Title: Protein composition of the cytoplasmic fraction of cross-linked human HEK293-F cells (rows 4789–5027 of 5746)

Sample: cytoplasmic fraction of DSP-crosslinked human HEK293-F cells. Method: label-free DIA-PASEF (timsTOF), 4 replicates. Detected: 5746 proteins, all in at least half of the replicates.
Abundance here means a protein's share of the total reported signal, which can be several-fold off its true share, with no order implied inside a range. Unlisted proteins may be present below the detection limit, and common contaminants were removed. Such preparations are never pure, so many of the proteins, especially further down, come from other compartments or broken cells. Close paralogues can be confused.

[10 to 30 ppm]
ABL2 (Tyrosine-protein kinase ABL2): annotated in: cytoplasm and cytoskeleton; ATG13 (Autophagy-related protein 13): annotated in: cytoplasm and cytosol; BRSK2 (Serine/threonine-protein kinase BRSK2): annotated in: cytoplasm and cytoskeleton; CAMK4 (Calcium/calmodulin-dependent protein kinase type IV): annotated in: cytoplasm and nucleus; CENPS (Centromere protein S): annotated in: nucleus and chromosome; CTSH (Pro-cathepsin H): annotated in: lysosome; DGUOK (Deoxyguanosine kinase, mitochondrial): annotated in: mitochondrion; DMD (Dystrophin): annotated in: cell membrane and sarcolemma; FCHSD1 (F-BAR and double SH3 domains protein 1): annotated in: cytoplasm and perikaryon; FIGNL1 (Fidgetin-like protein 1): annotated in: nucleus and cytoplasm; GALNS (N-acetylgalactosamine-6-sulfatase): annotated in: lysosome; GATA6 (Transcription factor GATA-6): annotated in: nucleus; HECA (Headcase protein homolog); IFT70A (Intraflagellar transport protein 70A): annotated in: cell projection and cilium; JAK1 (Tyrosine-protein kinase); LACTB (Serine beta-lactamase-like protein LACTB, mitochondrial): annotated in: mitochondrion.
MAP3K2 (Mitogen-activated protein kinase kinase kinase 2): annotated in: cytoplasm and nucleus; MIA2 (Melanoma inhibitory activity protein 2): annotated in: endoplasmic reticulum; MICU1 (Calcium uptake protein 1, mitochondrial): annotated in: mitochondrion; MICU2 (Calcium uptake protein 2, mitochondrial): annotated in: mitochondrion; NOP53 (Ribosome biogenesis protein NOP53): annotated in: nucleus and nucleolus; NRBP2 (Nuclear receptor-binding protein 2): annotated in: cytoplasm; OTUD7B (OTU domain-containing protein 7B): annotated in: cytoplasm and nucleus; POLR3K (DNA-directed RNA polymerase III subunit RPC10): annotated in: nucleus; PPIL2 (RING-type E3 ubiquitin-protein ligase PPIL2): annotated in: nucleus; RAB43 (Ras-related protein Rab-43): annotated in: cytoplasmic vesicle and phagosome; REEP4 (Receptor expression-enhancing protein 4): annotated in: endoplasmic reticulum; RTF2 (Replication termination factor 2): annotated in: chromosome; SMARCAL1 (SWI/SNF-related matrix-associated actin-dependent regulator of chromatin subfamily A-like protein 1): annotated in: nucleus; SPINT2 (Kunitz-type protease inhibitor 2): annotated in: cell membrane and cytoplasm; SSH3 (Protein phosphatase Slingshot homolog 3): annotated in: cytoplasm and cytoskeleton; TIMMDC1 (Complex I assembly factor TIMMDC1, mitochondrial): annotated in: mitochondrion.
TM7SF3 (Transmembrane 7 superfamily member 3): annotated in: cell membrane; TMEM147 (BOS complex subunit TMEM147): annotated in: endoplasmic reticulum and nucleus; TMEM161A (Transmembrane protein 161A): annotated in: membrane; TSEN2 (tRNA-splicing endonuclease subunit Sen2): annotated in: nucleus and nucleolus; TTK (Dual specificity protein kinase TTK); TUBGCP6 (Gamma-tubulin complex component 6): annotated in: cytoplasm and cytoskeleton; UBR3 (E3 ubiquitin-protein ligase UBR3): annotated in: membrane; UQCC1 (Ubiquinol-cytochrome c reductase complex assembly factor 1): annotated in: mitochondrion and cytoplasmic vesicle; USP34 (Ubiquitin carboxyl-terminal hydrolase 34); VTI1A (Vesicle transport through interaction with t-SNAREs homolog 1A): annotated in: cytoplasmic vesicle and Golgi.

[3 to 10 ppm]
ABHD16A (Phosphatidylserine lipase ABHD16A): annotated in: membrane; ACADS (Short-chain specific acyl-CoA dehydrogenase, mitochondrial): annotated in: mitochondrion; ADAM17 (Disintegrin and metalloproteinase domain-containing protein 17): annotated in: cell membrane; AFTPH (Aftiphilin): annotated in: cytoplasm and perinuclear region; ALG10 (Dol-P-Glc:Glc(2)Man(9)GlcNAc(2)-PP-Dol alpha-1,2-glucosyltransferase): annotated in: endoplasmic reticulum; ALKBH7 (Alpha-ketoglutarate-dependent dioxygenase alkB homolog 7, mitochondrial): annotated in: mitochondrion; AMOTL2 (Angiomotin-like protein 2): annotated in: recycling endosome and cytoplasm; ANGEL2 (Protein angel homolog 2); APBA3 (Amyloid-beta A4 precursor protein-binding family A member 3): annotated in: cytoplasm and perinuclear region; APBB2 (Amyloid beta precursor protein binding family B member 2): annotated in: endoplasmic reticulum and Golgi; APOO (MICOS complex subunit MIC26): annotated in: mitochondrion and secreted; ARHGAP8 (Rho GTPase-activating protein 8); ARHGEF10 (Rho guanine nucleotide exchange factor 10).
ARL15 (ADP-ribosylation factor-like protein 15); ARSB (Arylsulfatase B): annotated in: lysosome and cell surface; ASAP1 (Arf-GAP with SH3 domain, ANK repeat and PH domain-containing protein 1): annotated in: cytoplasm and membrane; ATP8A1 (Phospholipid-transporting ATPase IA): annotated in: cytoplasmic vesicle and secretory vesicle; ATRIP (ATR-interacting protein): annotated in: nucleus; ATRN (Attractin): annotated in: cell membrane and secreted; BCAS2 (Pre-mRNA-splicing factor SPF27): annotated in: nucleus and nucleolus; BLOC1S4 (Biogenesis of lysosome-related organelles complex 1 subunit 4): annotated in: cytoplasm; BOD1L1 (Biorientation of chromosomes in cell division protein 1-like 1): annotated in: chromosome; CABLES1 (CDK5 and ABL1 enzyme substrate 1): annotated in: nucleus and cytoplasm; CACUL1 (CDK2-associated and cullin domain-containing protein 1); CASKIN2 (Caskin-2): annotated in: cytoplasm; CCNT1 (Cyclin-T1): annotated in: nucleus.
CD59 (CD59 glycoprotein): annotated in: cell membrane and secreted; CD99L2 (CD99 antigen-like protein 2): annotated in: cell membrane and cell junction; CDAN1 (Codanin-1): annotated in: cytoplasm and nucleus; CDPF1 (Cysteine-rich DPF motif domain-containing protein 1); CERCAM (Inactive glycosyltransferase 25 family member 3): annotated in: endoplasmic reticulum; CGN (Cingulin): annotated in: cell junction and tight junction; CLYBL (Citramalyl-CoA lyase, mitochondrial): annotated in: mitochondrion; COBLL1 (Cordon-bleu protein-like 1); COG1 (Conserved oligomeric Golgi complex subunit 1): annotated in: Golgi; COG4 (Conserved oligomeric Golgi complex subunit 4); COLGALT2 (Procollagen galactosyltransferase 2): annotated in: endoplasmic reticulum; COQ9 (Ubiquinone biosynthesis protein COQ9, mitochondrial): annotated in: mitochondrion; CRYL1 (Lambda-crystallin homolog): annotated in: cytoplasm.
CSPG4 (Chondroitin sulfate proteoglycan 4): annotated in: cell membrane and apical cell membrane; DAPK3 (Death-associated protein kinase 3): annotated in: nucleus and pml body; DDHD1 (Phospholipase DDHD1): annotated in: cytoplasm; DDX10 (Probable ATP-dependent RNA helicase DDX10): annotated in: cytoplasm and nucleus; DGKH (Diacylglycerol kinase eta): annotated in: cytoplasm and cell membrane; DIPK2A (Divergent protein kinase domain 2A): annotated in: cytoplasmic vesicle and copi-coated vesicle; DMAP1 (DNA methyltransferase 1-associated protein 1): annotated in: nucleus and cytoplasm; DNAJB2 (DnaJ homolog subfamily B member 2): annotated in: cytoplasm and nucleus; DOHH (Deoxyhypusine hydroxylase); ECT2 (Protein ECT2): annotated in: nucleus and cytoplasm; EGFR (Epidermal growth factor receptor): annotated in: cell membrane and endoplasmic reticulum; ENGASE (Cytosolic endo-beta-N-acetylglucosaminidase): annotated in: cytoplasm and cytosol; EPM2AIP1 (EPM2A-interacting protein 1): annotated in: endoplasmic reticulum.
ERAP2 (Endoplasmic reticulum aminopeptidase 2): annotated in: endoplasmic reticulum; ERLEC1 (Endoplasmic reticulum lectin 1): annotated in: endoplasmic reticulum; EVI5L (EVI5-like protein); EVL (Ena/VASP-like protein): annotated in: cytoplasm and cytoskeleton; EXD2 (Exonuclease 3'-5' domain-containing protein 2): annotated in: mitochondrion and nucleus; FADS1 (Acyl-CoA (8-3)-desaturase): annotated in: endoplasmic reticulum and mitochondrion; FAM162A (Protein FAM162A): annotated in: mitochondrion; FAM234B (Protein FAM234B): annotated in: membrane and Golgi; FAM89A (Protein FAM89A); FASTKD1 (FAST kinase domain-containing protein 1, mitochondrial): annotated in: mitochondrion; FBXL20 (F-box/LRR-repeat protein 20): annotated in: cytoplasm; FBXL8 (F-box/LRR-repeat protein 8); FIG4 (Polyphosphoinositide phosphatase): annotated in: endosome membrane.
FNBP1 (Formin-binding protein 1): annotated in: cytoplasm and cytoskeleton; GLB1L2 (Beta-galactosidase-1-like protein 2): annotated in: secreted; GRB10 (Growth factor receptor-bound protein 10): annotated in: cytoplasm; H1-0 (Histone H1.0): annotated in: nucleus and chromosome; HABP4 (Intracellular hyaluronan-binding protein 4): annotated in: nucleus and cytoplasm; HDAC3 (Histone deacetylase 3): annotated in: nucleus and chromosome; HDAC8 (Histone deacetylase 8): annotated in: nucleus and chromosome; HID1 (Protein HID1): annotated in: cytoplasm and Golgi; HMG20A (High mobility group protein 20A): annotated in: nucleus; HOMER1 (Homer protein homolog 1): annotated in: cytoplasm and postsynaptic density; HOMER2 (Homer protein homolog 2): annotated in: cytoplasm and cell membrane; HOOK2 (Protein Hook homolog 2): annotated in: cytoplasm and cytoskeleton; HSD17B11 (Estradiol 17-beta-dehydrogenase 11): annotated in: endoplasmic reticulum and lipid droplet.
IFI16 (Gamma-interferon-inducible protein 16): annotated in: nucleus and cytoplasm; INPP5K (Inositol polyphosphate 5-phosphatase K): annotated in: endoplasmic reticulum and cytoplasm; INTS1 (Integrator complex subunit 1): annotated in: nucleus; INTS9 (Integrator complex subunit 9): annotated in: nucleus and cytoplasm; IP6K1 (Inositol hexakisphosphate kinase 1): annotated in: cytoplasm and nucleus; IRAK4 (Interleukin-1 receptor-associated kinase 4): annotated in: cytoplasm; KBTBD2 (Kelch repeat and BTB domain-containing protein 2); KDM4B (Lysine-specific demethylase 4B): annotated in: nucleus; KIF13B (Kinesin-like protein KIF13B): annotated in: cytoplasm and cytoskeleton; KLHL18 (Kelch-like protein 18); KLHL41 (Kelch-like protein 41): annotated in: cytoplasm and cytoskeleton; KLHL42 (Kelch-like protein 42): annotated in: cytoplasm and cytoskeleton; LIPE (Hormone-sensitive lipase): annotated in: cell membrane and membrane.
LPCAT4 (Lysophospholipid acyltransferase LPCAT4): annotated in: endoplasmic reticulum; LPIN3 (Phosphatidate phosphatase LPIN3): annotated in: nucleus; LRCH1 (Leucine-rich repeat and calponin homology domain-containing protein 1): annotated in: cytoplasm; LRCH3 (DISP complex protein LRCH3): annotated in: cytoplasm; MAN2A1 (Alpha-mannosidase 2): annotated in: Golgi; MASTL (Serine/threonine-protein kinase greatwall): annotated in: cytoplasm and cytoskeleton; MED25 (Mediator of RNA polymerase II transcription subunit 25): annotated in: nucleus; MED27 (Mediator of RNA polymerase II transcription subunit 27): annotated in: nucleus; METTL15 (12S rRNA N(4)-cytidine methyltransferase METTL15): annotated in: mitochondrion; MEX3A (RNA-binding protein MEX3A): annotated in: cytoplasm and nucleus; MGAT2 (Alpha-1,6-mannosyl-glycoprotein 2-beta-N-acetylglucosaminyltransferase): annotated in: Golgi; MIEF1 (Mitochondrial dynamics protein MIEF1): annotated in: mitochondrion; MIF4GD (MIF4G domain-containing protein): annotated in: cytoplasm and nucleus.
MIS18A (Protein Mis18-alpha): annotated in: nucleus and chromosome; MLYCD (Malonyl-CoA decarboxylase, mitochondrial): annotated in: cytoplasm and mitochondrion; MMACHC (Cyanocobalamin reductase / alkylcobalamin dealkylase): annotated in: cytoplasm and cytosol; MPZL1 (Myelin protein zero-like protein 1): annotated in: membrane; MRPL33 (Large ribosomal subunit protein bL33m): annotated in: mitochondrion; MT-ND4 (NADH-ubiquinone oxidoreductase chain 4): annotated in: mitochondrion; MTFR1L (Mitochondrial fission regulator 1-like): annotated in: mitochondrion; N4BP1 (NEDD4-binding protein 1): annotated in: cytoplasm and cytosol; NABP2 (SOSS complex subunit B1): annotated in: nucleus; NAT1 (arylamine N-acetyltransferase); NDUFA5 (NADH dehydrogenase [ubiquinone] 1 alpha subcomplex subunit 5): annotated in: mitochondrion; NDUFA7 (NADH dehydrogenase [ubiquinone] 1 alpha subcomplex subunit 7): annotated in: mitochondrion; NHEJ1 (Non-homologous end-joining factor 1): annotated in: nucleus and chromosome.
NOMO2 (BOS complex subunit NOMO2): annotated in: endoplasmic reticulum; NOTCH2 (Neurogenic locus notch homolog protein 2): annotated in: cell membrane and nucleus; NQO1 (NAD(P)H dehydrogenase [quinone] 1): annotated in: cytoplasm and cytosol; NRM (Nurim): annotated in: nucleus; NT5C3A (Cytosolic 5'-nucleotidase 3A): annotated in: cytoplasm and endoplasmic reticulum; NXT1 (NTF2-related export protein 1): annotated in: nucleus and cytoplasm; OBI1 (ORC ubiquitin ligase 1): annotated in: chromosome; OXA1L (Mitochondrial inner membrane protein OXA1L): annotated in: mitochondrion; PECR (Peroxisomal trans-2-enoyl-CoA reductase): annotated in: peroxisome; PGS1 (CDP-diacylglycerol--glycerol-3-phosphate 3-phosphatidyltransferase, mitochondrial): annotated in: mitochondrion; PIBF1 (Progesterone-induced-blocking factor 1): annotated in: cytoplasm and cytoskeleton; PIGM (GPI alpha-1,4-mannosyltransferase I, catalytic subunit): annotated in: endoplasmic reticulum; PIKFYVE (1-phosphatidylinositol 3-phosphate 5-kinase): annotated in: endosome membrane and early endosome membrane.
PLEKHA5 (Pleckstrin homology domain-containing family A member 5): annotated in: cytoplasm; PLEKHA7 (Pleckstrin homology domain-containing family A member 7); PLXNB2 (Plexin-B2): annotated in: cell membrane; PMS1 (PMS1 protein homolog 1): annotated in: nucleus; PODXL2 (Podocalyxin-like protein 2): annotated in: membrane; POMGNT2 (Protein O-linked-mannose beta-1,4-N-acetylglucosaminyltransferase 2): annotated in: endoplasmic reticulum; POMK (Protein O-mannose kinase): annotated in: endoplasmic reticulum; POP5 (Ribonuclease P/MRP protein subunit POP5): annotated in: nucleus and nucleolus; PPP1R18 (Phostensin): annotated in: cytoplasm and cytoskeleton; PRKCB (Protein kinase C beta type): annotated in: cytoplasm and nucleus; PTEN (Phosphatidylinositol 3,4,5-trisphosphate 3-phosphatase and dual-specificity protein phosphatase PTEN): annotated in: cytoplasm and nucleus; PUS7L (Pseudouridylate synthase PUS7L); RAB31 (Ras-related protein Rab-31): annotated in: Golgi and early endosome.
RAP2C (Ras-related protein Rap-2c): annotated in: cytoplasm and recycling endosome membrane; RAPGEF1 (Rap guanine nucleotide exchange factor 1): annotated in: early endosome; RAPH1 (Ras-associated and pleckstrin homology domains-containing protein 1): annotated in: cell membrane and cell projection; RCAN1 (Calcipressin-1); RFLNB (Refilin-B): annotated in: cytoplasm and cytoskeleton; RFX1 (MHC class II regulatory factor RFX1): annotated in: nucleus; RGL2 (Ral guanine nucleotide dissociation stimulator-like 2); RNF31 (E3 ubiquitin-protein ligase RNF31): annotated in: cytoplasm; RNPS1 (RNA-binding protein with serine-rich domain 1): annotated in: nucleus and cytoplasm; ROGDI (Protein rogdi homolog): annotated in: nucleus and presynapse; RPRD2 (Regulation of nuclear pre-mRNA domain-containing protein 2); RUSC1 (AP-4 complex accessory subunit RUSC1): annotated in: cytoplasm and nucleus; SAP30 (Histone deacetylase complex subunit SAP30): annotated in: nucleus.
SATB2 (DNA-binding protein SATB2): annotated in: nucleus; SBF2 (Myotubularin-related protein 13): annotated in: cytoplasm and perinuclear region; SCYL3 (Protein-associating with the carboxyl-terminal domain of ezrin): annotated in: cytoplasm and Golgi; SHROOM1 (Protein Shroom1): annotated in: cytoplasm and cytoskeleton; SLC25A33 (Solute carrier family 25 member 33): annotated in: mitochondrion; SLC30A9 (Proton-coupled zinc antiporter SLC30A9, mitochondrial): annotated in: mitochondrion and nucleus; SMG5 (Nonsense-mediated mRNA decay factor SMG5): annotated in: cytoplasm and nucleus; SMG6 (Telomerase-binding protein EST1A): annotated in: nucleus and nucleolus; SMYD3 (Histone-lysine N-methyltransferase SMYD3): annotated in: cytoplasm and nucleus; SNCB (Beta-synuclein): annotated in: cytoplasm; SOS1 (Son of sevenless homolog 1); SPRYD7 (SPRY domain-containing protein 7); STK11 (Serine/threonine-protein kinase STK11).
SUMF1 (Formylglycine-generating enzyme): annotated in: endoplasmic reticulum; TAF5L (TAF5-like RNA polymerase II p300/CBP-associated factor-associated factor 65 kDa subunit 5L): annotated in: nucleus; TECPR1 (Tectonin beta-propeller repeat-containing protein 1): annotated in: cytoplasmic vesicle and autophagosome membrane; TFB2M (Dimethyladenosine transferase 2, mitochondrial): annotated in: mitochondrion; TMEM11 (Transmembrane protein 11, mitochondrial): annotated in: mitochondrion; TMLHE (Trimethyllysine dioxygenase, mitochondrial): annotated in: mitochondrion; TMUB1 (Transmembrane and ubiquitin-like domain-containing protein 1): annotated in: membrane and postsynaptic cell membrane; TOP3B (DNA topoisomerase 3-beta-1); TRIM3 (Tripartite motif-containing protein 3): annotated in: cytoplasm and early endosome; TSC1 (Hamartin): annotated in: lysosome and cytoplasm; TTPAL (Alpha-tocopherol transfer protein-like); TUSC2 (Tumor suppressor candidate 2); TYK2 (Non-receptor tyrosine-protein kinase TYK2).
UBASH3B (Ubiquitin-associated and SH3 domain-containing protein B): annotated in: cytoplasm and nucleus; USP25 (Ubiquitin carboxyl-terminal hydrolase 25): annotated in: cytoplasm and nucleus; USP32 (Ubiquitin carboxyl-terminal hydrolase 32): annotated in: Golgi; UTP25 (U3 small nucleolar RNA-associated protein 25 homolog): annotated in: nucleus and nucleolus; UVRAG (UV radiation resistance-associated gene protein): annotated in: late endosome and lysosome; UXT (Protein UXT): annotated in: cytoplasm and nucleus; VHL (von Hippel-Lindau disease tumor suppressor): annotated in: cytoplasm and cell membrane; VRK2 (Serine/threonine-protein kinase VRK2): annotated in: cytoplasm and endoplasmic reticulum; WDR7 (WD repeat-containing protein 7); WDR81 (WD repeat-containing protein 81): annotated in: early endosome membrane and late endosome membrane; XPA (DNA repair protein complementing XP-A cells): annotated in: nucleus; ZBTB21 (Zinc finger and BTB domain-containing protein 21): annotated in: nucleus; ZFAND3 (AN1-type zinc finger protein 3).
ZNHIT3 (Zinc finger HIT domain-containing protein 3): annotated in: cytoplasm and nucleus; ZNRF2 (E3 ubiquitin-protein ligase ZNRF2): annotated in: endosome membrane and lysosome.